CAALFM_C602030CA (ATP-dependent (S)-NAD(P)H-hydrate dehydratase), Candida albicans

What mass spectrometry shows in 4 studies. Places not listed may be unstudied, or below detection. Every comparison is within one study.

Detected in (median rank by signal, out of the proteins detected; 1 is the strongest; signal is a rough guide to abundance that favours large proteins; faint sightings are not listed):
- cultured cells	rank 1300 of 3600 (3 studies, 580 to 2900)
- bone marrow-derived macrophages (Mus musculus with Candida albicans)	rank 4500 of 9300 (1 study)

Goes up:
- Candida albicans cells | gid5 deletion vs wild type | 1.7x (n=3)